Title: Homo sapiens SENP5, Sentrin-specific protease 5

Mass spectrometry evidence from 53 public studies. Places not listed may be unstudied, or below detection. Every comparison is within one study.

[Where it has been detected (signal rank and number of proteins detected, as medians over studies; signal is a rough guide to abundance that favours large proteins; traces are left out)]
  D283 Med cells	#1800 of 9600 (1 study)
  Kasumi-1 cells	#3200 of 5900 (1 study)
  KCNR cells	#4300 of 8700 (1 study)
  RC-K8 cells	#4100 of 7800 (1 study)
  MDA-MB-468 cells	#4900 of 11000 (1 study)
  1321N1 cells	#4900 of 11000 (1 study)
  OVCAR-8 cells	#3700 of 6000 (1 study)
  MAST109 cells	#4500 of 8700 (1 study)
  HT-1080 cells	#4600 of 8500 (2 studies, 4300 to 4800)
  Huh7 cells	#5200 of 11000 (1 study)
  Mast97 cells	#4700 of 8700 (1 study)
  K029A cells	#4100 of 6600 (1 study)
  SK-MEL-28 cells	#5400 of 11000 (1 study)
  cultured breast cell line	#4400 of 6900 (1 study)
  A549 cells	#4100 of 6200 (1 study)
  fibroblasts (Homo sapiens with Human betaherpesvirus 5)	#4400 of 6900 (1 study)
  Flp-In T-REx 293 cells	#4800 of 8300 (1 study)
  TIG-3 cells	#4400 of 6700 (1 study)
  U937 cells	#4600 of 7300 (1 study)
  HCT116 cells	#5600 of 11000 (1 study)
  HEK293 cells	#5000 of 8700 (3 studies, 3700 to 5800)
  iPSC-derived midbrain progenitor cells	#4500 of 6700 (1 study)
  PC-3 cells	#5200 of 9000 (1 study)
  OCI-Ly1 cells	#4900 of 7900 (1 study)
  SH-SY5Y cells	#5400 of 9000 (2 studies, 4400 to 6300)
  MCF7 cells	#5500 of 8600 (2 studies, 5300 to 5600)
  cancer cell lines	#5000 of 7300 (1 study)
  MM.1S cells	#5600 of 8300 (1 study)
  NCI-H929 cells	#5700 of 8500 (1 study)
  KYSE-270 cells	#5700 of 8300 (1 study)
  MDA-MB-231 cells	#6200 of 9400 (1 study)
  LS180 cells	#6900 of 11000 (1 study)
  embryoid bodies	#6500 of 9500 (1 study)

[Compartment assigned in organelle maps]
  nucleus	NCI-H1568 cells, NCI-H2009 cells, NCI-H727 cells

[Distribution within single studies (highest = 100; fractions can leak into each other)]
  T47D cells 100, MDA-MB-157 cells 81, HCC1143 cells 72, CAL-51 cells 71, down to BT-20 cells 48

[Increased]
  EBV infection (2 days) vs uninfected, in primary B cells isolated from human peripheral blood and cultured: 2x (n=3)
  EBV infection (4 days) vs uninfected, in primary B cells isolated from human peripheral blood and cultured: 2x (n=3)
  EBV infection (7 days) vs uninfected, in primary B cells isolated from human peripheral blood and cultured: 1.8x (n=3)
  EBV infection (14 days) vs uninfected, in primary B cells isolated from human peripheral blood and cultured: 1.8x (n=3)
  day 2 vs day 0 of neuronal differentiation, in H9 human embryonic stem cells differentiating into induced neurons by NGN2 induction: 1.6x (n=2)
  day 4 vs day 0 of neuronal differentiation, in H9 human embryonic stem cells differentiating into induced neurons by NGN2 induction: 1.9x (n=2)
  day 6 vs day 0 of neuronal differentiation, in H9 human embryonic stem cells differentiating into induced neurons by NGN2 induction: 1.9x (n=2)
  day 8 vs day 0 of neuronal differentiation, in H9 human embryonic stem cells differentiating into induced neurons by NGN2 induction: 1.6x (n=2); this study has 2 more such comparisons
  squamous cell carcinoma vs adenocarcinoma, in early-stage non-small cell lung cancer tumours: 1.5x (n=32)
  CDS2 knockout vs control sgRNA, in human SK-MEL-2 melanoma cells: 1.6x (n=4)

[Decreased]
  CD44 siRNA knockdown vs control, in human BT-20 breast cancer cells: 1.5x (n=3)
  STBD1 siRNA knockdown vs control siRNA, in human clear cell renal cell carcinoma (ccRCC) cell line cells: 2.1x (n=3)
  CB039 (24 h) vs DMSO, in human HCT-116 colon cancer cells: 1.8x (n=4)
  CB093 (24 h) vs DMSO, in human HCT-116 colon cancer cells: 1.7x (n=4)
  auxin-induced UPF1 depletion (24 h) vs DMSO, in human HCT116 cells with auxin-inducible degron-tagged UPF1: 1.8x (n=4)
  COX6B1 knockout vs wild type, in human HEK293 cells: 2.1x (n=3)
  hypoxia (1% O2, 1 week) vs normoxia (21% O2), in human HEK293 wild-type cells: 1.7x (n=3)
  Inflachromene (5 days) vs untreated, in proliferative early-passage human IMR90 lung fibroblasts: 2.9x (n=3)
  DMAG-17 (3 days) vs untreated, in proliferative early-passage human IMR90 lung fibroblasts: quantified only in untreated (n=3)
  palbociclib (7 days) vs DMSO, in serum-containing medium, in human MDA-MB-231 breast cancer cells: 1.5x (n=2)
  palbociclib (7 days) vs DMSO, serum-free medium for the last 24 h, in human MDA-MB-231 breast cancer cells: 1.4x (n=3)
  E14 (1 µM, 18 h) vs DMSO, in human MM.1S multiple myeloma cells: 2.3x (n=4)
  RMC-7977 (168 h) vs DMSO, in human PANC-1 pancreatic cancer cells: 1.7x (n=3)
  compound T (48 h) vs DMSO, in human PC3 cells: 1.5x (n=3)
  day 3 vs day 0 of neuronal induction, 2D culture, in human ReNcell neural stem cells differentiated into neurons: 1.4x (n=2)
  day 8 vs day 0 of neuronal induction, 2D culture, in human ReNcell neural stem cells differentiated into neurons: 1.8x (n=2)
  day 18 vs day 0 of neuronal induction, 2D culture, in human ReNcell neural stem cells differentiated into neurons: 1.9x (n=2)
  differentiation for 10 days vs undifferentiated, wild type, in human SH-SY5Y neuroblastoma cells: 1.6x (n=3)
  MPP8 knockout vs non-targeting control, in human SK-N-BE2 neuroblastoma cells expressing Cas9: quantified only in NTC control (n=3)
  MVA infection (12 h) vs mock-infected (12 h), in PMA-differentiated human THP-1 macrophages: 1.8x (n=2)
  MVA infection with cytosine arabinoside (12 h) vs mock-infected (12 h), in PMA-differentiated human THP-1 macrophages: 2x (n=2)

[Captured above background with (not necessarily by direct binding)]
  His6-Max pull-down vs His6-GFP control pull-down, in His6-tagged bait pull-downs on m-IMAC columns from human MCF-7 cell lysate: 2.9x (n=3, technical repeats)
  TurboID-PML wild type vs TurboID alone, in streptavidin pull-downs from human U2OS cell lines stably expressing TurboID constructs: quantified only in PML WT (n=3)

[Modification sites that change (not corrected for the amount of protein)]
  S465 phosphorylation (Q96HI0): 30 min anti-IgM stimulation vs unstimulated, both with DMSO solvent, in human BL-2 Burkitt lymphoma cells: 2.1x higher (n=2)
  S465 phosphorylation (Q96HI0): 10% serum (10 min) vs untreated, in human DLD-1 cells: 2.1x higher (n=4)
  S465 phosphorylation (Q96HI0): 10% serum (10 min) vs untreated, in human HaCaT cells: 2.2x higher (n=4)
  S465 phosphorylation (Q96HI0): cisplatin for 24 h vs untreated, V5-CT45 cells, in human OVCAR5 ovarian cancer cells: 2.9x lower (n=4)